Map4k3 (Mitogen-activated protein kinase kinase kinase kinase 3), Mus musculus

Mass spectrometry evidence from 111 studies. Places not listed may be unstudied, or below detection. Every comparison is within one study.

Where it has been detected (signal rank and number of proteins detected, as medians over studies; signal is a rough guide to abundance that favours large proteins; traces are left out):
• Hepa 1-6 cells: #1800 of 7800 (1 study)
• podocytes: #2500 of 7400 (1 study)
• thalamus: #2900 of 8800 (1 study)
• glomeruli: #3200 of 9700 (1 study)
• striatum: #2900 of 6500 (5 studies, 2900 to 4200)
• cortical neurons: #3100 of 6700 (2 studies, 3000 to 3100)
• retina: #3200 of 6500 (4 studies, 1500 to 5300)
• cerebellum: #3000 of 6000 (3 studies, 2000 to 4200)
• prefrontal cortex: #3100 of 6300 (2 studies, 2500 to 3700)
• pluripotent stem cells: #3300 of 7000 (1 study)
• spinal cord neural stem cells: #2900 of 5400 (1 study)
• kidney glomerulus: #3800 of 8800 (1 study)
• brain: #3100 of 6100 (21 studies, middle half 2800 to 3700)
• cortical neurons (Mus musculus with West Nile virus): #2800 of 4800 (1 study)
• embryonic stem cells: #3200 of 6000 (2 studies, 1500 to 5000)
• cultured hippocampal neurons: #2800 of 4400 (1 study)
• glomerular endothelial cells: #2800 of 4000 (1 study)
• midbrain: #3100 of 5100 (1 study)
• brain endothelial cells: #3800 of 7200 (1 study)
• dentate gyrus: #3100 of 4700 (1 study)
• hippocampus: #3300 of 5300 (19 studies, middle half 2400 to 3800)
• embryonic fibroblasts: #4200 of 8000 (6 studies, 3200 to 5200)
• lung fibroblasts: #4000 of 7100 (1 study)
• liver: #4000 of 7000 (5 studies, 2900 to 4800)
• primary neurons: #4700 of 9200 (1 study)
• cerebral cortex: #4100 of 6700 (8 studies, middle half 3000 to 4400)
• spinal cord: #4100 of 6900 (1 study)
• lung adenocarcinoma cells: #3700 of 5500 (1 study)
• lung: #4100 of 6800 (8 studies, middle half 3400 to 5000)
• embryo head: #4300 of 7400 (1 study)
• glomerulus: #4000 of 6300 (1 study)
• MIN6 cells: #4700 of 8300 (1 study)
• kidney: #4400 of 7400 (5 studies, 2900 to 5100)
• hippocampal neurons: #4600 of 7300 (2 studies, 4400 to 4900)
• hypothalamus: #4500 of 6800 (2 studies, 4200 to 4800)
• colon epithelial cells: #4900 of 7700 (1 study)
• intestinal epithelial cells: #4800 of 7300 (1 study)
• spermatogonia: #4900 of 7300 (1 study)
• hippocampal graft (Homo sapiens with Mus musculus): #5100 of 7600 (1 study)

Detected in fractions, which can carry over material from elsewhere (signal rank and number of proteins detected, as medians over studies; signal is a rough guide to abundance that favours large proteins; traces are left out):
• inferior colliculus, synaptosome-enriched P2 fraction: #1400 of 4700 (1 study)

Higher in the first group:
• E15.5 vs E14, in neocortex lysate of CD-1 mice: 1.7x (n=3)

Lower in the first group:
• wild-type C. rodentium-attached cells (6 dpi) vs uninfected, in EpCAM+ colonic epithelial cells sorted from distal colon of C57BL/6 mice: 1.5x (n=3)
• CRM12 C. rodentium-attached cells (6 dpi) vs uninfected, in EpCAM+ colonic epithelial cells sorted from distal colon of C57BL/6 mice: 1.6x (n=3)
• CYLD-deficient vs wild-type, day 3 of reprogramming, in mouse embryonic fibroblasts and early iPSC colonies during reprogramming with Yamanaka factors: 1.6x (n=3)
• CYLD-deficient vs wild-type, day 4 of reprogramming, in mouse embryonic fibroblasts and early iPSC colonies during reprogramming with Yamanaka factors: 2.5x (n=3)
• zygotene vs leptotene spermatocytes, in sorted male germ cells from mouse testis: 5.1x (n=3)

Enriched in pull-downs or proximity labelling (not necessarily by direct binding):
• PSD95 turboID vs no turboID, in streptavidin pull-downs of biotinylated proteins from mouse cortical neurons: 2.4x (n=2)
• Myc-BirA*-TRIM67 deltaRING pull-down vs Myc-BirA* alone, in streptavidin pull-downs of biotinylated proteins from cultured mouse embryonic cortical neurons: 3x (n=2)
• PSD95 intrabody-TurboID vs control TurboID, wild-type mice, 1 month, in biotinylated proteins captured from hippocampal CA1 pyramidal neurons of mice: 2.8x (n=4)
• PSD95 intrabody-TurboID vs control TurboID, AppNL-G-F mice, 1 month, in biotinylated proteins captured from hippocampal CA1 pyramidal neurons of mice: 2.8x (n=4)
• PSD95 intrabody-TurboID vs control TurboID, wild-type mice, 6 months, in biotinylated proteins captured from hippocampal CA1 pyramidal neurons of mice: 2.7x (n=4)
• PSD95 intrabody-TurboID vs control TurboID, AppNL-G-F mice, 6 months, in biotinylated proteins captured from hippocampal CA1 pyramidal neurons of mice: 2.8x (n=4)
• PSD95 intrabody-TurboID vs control TurboID, in biotinylated proteins captured from hippocampal CA1 pyramidal neurons of mice: 2.8x (n=4)
• PSD-targeted TurboID vs no TurboID, in streptavidin pull-downs from somatosensory cortex of Tlx3-Cre mice (layer 5 IT neurons): 3.1x (n=2)

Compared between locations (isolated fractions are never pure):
• kidney vs brain, in Mus musculus: 1.8x lower (n=2)
• kidney vs brain, in Mus musculus: 1.5x lower (n=2)
• liver vs brain, in Mus musculus: 1.5x lower (n=2)

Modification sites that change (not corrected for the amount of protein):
• S329 phosphorylation (Q99JP0): Fgfr2 lacking exon 18 overexpression vs GFP, in mouse NMuMG mammary epithelial cells stably expressing the indicated construct: 1.7x lower (n=4)
• S329 phosphorylation (Q99JP0): Fgfr2 lacking exon 18 vs full-length Fgfr2, in mouse NMuMG mammary epithelial cells stably expressing the indicated construct: 1.9x lower (n=4)
• S398 phosphorylation (Q99JP0): chronic insulin vs untreated, both insulin-stimulated, in mouse 3T3-L1 adipocytes differentiated in culture: 2.2x lower (n=4)
• S398 phosphorylation (Q99JP0): human ULK1 re-expression vs vector control, both starved in HBSS, in ULK1/ULK2 double knockout mouse embryonic fibroblasts: 5.2x higher (n=5)
• S422 phosphorylation (Q99JP0): insulin (100 nM, 10 min) vs no insulin, in control cells, in mouse 3T3-L1 adipocytes differentiated in culture: 4.5x lower (n=6)
• S422 phosphorylation (Q99JP0): insulin (100 nM, 10 min) vs no insulin, in MPQ-treated cells, in mouse 3T3-L1 adipocytes differentiated in culture: 4x lower (n=4)
• S422 phosphorylation (Q99JP0): insulin (100 nM, 10 min) vs no insulin, in antimycin A-treated cells, in mouse 3T3-L1 adipocytes differentiated in culture: 2.6x lower (n=4)
• S422 phosphorylation (Q99JP0): dexamethasone vs untreated, both unstimulated, in mouse 3T3-L1 adipocytes differentiated in culture: 2.1x lower (n=4)
• T458 phosphorylation (Q99JP0): BCNU and auranofin (2 h) vs untreated, both without insulin, in 3T3-L1 adipocytes differentiated in culture from fibroblasts: 1.7x higher (n=4)
• Y509 phosphotyrosine (Q99JP0): Fgfr2 lacking exon 18 vs full-length Fgfr2, in mouse NMuMG mammary epithelial cells stably expressing the indicated construct: 1.6x lower (n=3)